**Mus musculus Man(5)GlcNAc(2)-PP-dolichol translocation protein RFT1 (Rft1)**

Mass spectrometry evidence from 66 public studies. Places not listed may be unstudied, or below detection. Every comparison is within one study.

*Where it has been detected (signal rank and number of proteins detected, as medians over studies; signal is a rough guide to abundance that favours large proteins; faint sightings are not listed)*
sperm; #2000 of 4600 (2 studies, 1200 to 2800)
subcutaneous white adipose tissue; #2900 of 7100 (2 studies, 2200 to 3600)
subcutaneous adipose tissue; #3300 of 8700 (1 study)
hepatoma cells; #3300 of 8600 (1 study)
activated CD4+ T cells; #2500 of 4800 (1 study)
visceral adipose tissue; #3400 of 8700 (1 study)
thoracic aorta; #3800 of 7900 (1 study)
gonadal white adipocytes; #3800 of 7600 (1 study)
cardiomyocytes; #3200 of 5500 (1 study)
testis; #3900 of 7800 (2 studies, 3400 to 4500)
pancreas; #3900 of 7400 (2 studies, 2500 to 5200)
kidney tubules; #3500 of 6100 (2 studies)
gonadal adipose tissue; #3700 of 6400 (1 study)
brown adipose tissue; #4100 of 7900 (1 study)
liver; #4000 of 7100 (15 studies, middle half 3700 to 4400)
cortex; #3900 of 6700 (1 study)
bone marrow-derived macrophages; #4100 of 7200 (2 studies, 3200 to 5100)
fibroblasts; #4400 of 7900 (1 study)
adipose tissue; #4000 of 6500 (1 study)
lung; #4600 of 8300 (2 studies, 4600 to 4700)
hippocampus; #4200 of 6800 (1 study)
blood myeloid cells; #4000 of 6000 (1 study)
ovary; #4700 of 7900 (1 study)
embryonic fibroblasts; #5100 of 8500 (4 studies, 3900 to 6000)
sciatic nerve; #4700 of 7100 (2 studies, 4500 to 4800)
IMG microglial cells; #4800 of 7300 (1 study)
brain; #5100 of 7900 (2 studies, 5000 to 5300)
forebrain; #5100 of 7600 (1 study)
stomach; #4900 of 7100 (1 study)
spinal cord macrophages; #5400 of 8400 (1 study)
spinal cord stem cell cultures; #5200 of 7700 (1 study)
microglia; #5100 of 7400 (3 studies, 4700 to 6500)
pancreatic islets; #5500 of 8400 (3 studies, 4100 to 5500)
kidney; #5800 of 9000 (2 studies, 4700 to 6900)
kidney glomerulus; #5800 of 8800 (1 study)
colon; #6000 of 8800 (1 study)
dorsal root ganglion; #6000 of 8800 (2 studies, 5300 to 6800)
glomeruli; #6600 of 9700 (1 study)

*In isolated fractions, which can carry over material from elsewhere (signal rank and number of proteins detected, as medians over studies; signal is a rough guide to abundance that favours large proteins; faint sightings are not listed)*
bone marrow, membranes; #2600 of 8900 (1 study)

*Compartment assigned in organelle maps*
cytoplasm (UniProt gives endoplasmic reticulum); liver

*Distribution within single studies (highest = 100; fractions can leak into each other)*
fractions of 4T1 cells: 2800 g pellet 100, blebbisomes 40, large extracellular vesicles 30, motile vesicles 8, down to small extracellular vesicles 8

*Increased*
4 weeks vs 1 week of age — brain of C57BL/6J mice — 1.5× (n=9)
CYLD-deficient vs wild-type, day 3 of reprogramming — mouse embryonic fibroblasts and early iPSC colonies during reprogramming with Yamanaka factors — 1.9× (n=3)
hepatocyte-specific Atg7 knockout vs control — cytoplasmic fraction of livers from 3-month-old C57BL/6 mice — 2.1×
postnatal day 5 vs day 2 — oocytes isolated from mouse ovaries — 3.8× (n=6)
cerulein-induced acute pancreatitis vs sham — pancreas of mice — 1.6× (n=6)
zygotene vs leptotene spermatocytes — sorted male germ cells from mouse testis — 2.4× (n=3)
high-fat diet vs control diet — subcutaneous white adipose tissue of adult male C57BL/6 mice — 2.2× (n=6)

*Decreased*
LPS plus dexamethasone vs LPS alone (24 h) — bone marrow-derived macrophages differentiated in vitro with M-CSF from C57BL/6J mice — 4.7× (n=4)
high-fat diet vs control diet — visceral white adipose tissue of adult male C57BL/6 mice — 1.5× (n=6)